Title: Tbx2 (T-box transcription factor TBX2), Mus musculus [Q60707]

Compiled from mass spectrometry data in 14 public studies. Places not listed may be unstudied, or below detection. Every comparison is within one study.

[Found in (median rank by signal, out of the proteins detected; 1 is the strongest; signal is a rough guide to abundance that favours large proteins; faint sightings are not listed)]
  retina	no. 1700 of 4400 (3 studies, 900 to 3000)
  lung	no. 3800 of 7500 (6 studies, 2600 to 5200)
  kidney tubules	no. 3600 of 5600 (1 study)
  kidney	no. 4700 of 6800 (1 study)
  kidney glomerulus	no. 5700 of 8800 (1 study)

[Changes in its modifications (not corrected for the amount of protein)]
  S360 phosphorylation (Q60707): dexamethasone vs untreated, both insulin-stimulated, in mouse 3T3-L1 adipocytes differentiated in culture: 1.8-fold lower (n=4)
  S360 phosphorylation (Q60707): TNF vs untreated, both insulin-stimulated, in mouse 3T3-L1 adipocytes differentiated in culture: 2.1-fold lower (n=4)
  S360 phosphorylation (Q60707): 32 °C vs 37 °C, both in 350 mOsm/l medium, in quiescent primary lung fibroblasts from mice, grown to confluence in culture: 2-fold lower (n=2)
  S652 and/or S656 phosphorylation (Q60707): chronic insulin vs untreated, both insulin-stimulated, in mouse 3T3-L1 adipocytes differentiated in culture: 1.6-fold higher (n=4)
  T367 phosphorylation (Q60707): chronic insulin vs untreated, both insulin-stimulated, in mouse 3T3-L1 adipocytes differentiated in culture: 1.7-fold higher (n=4)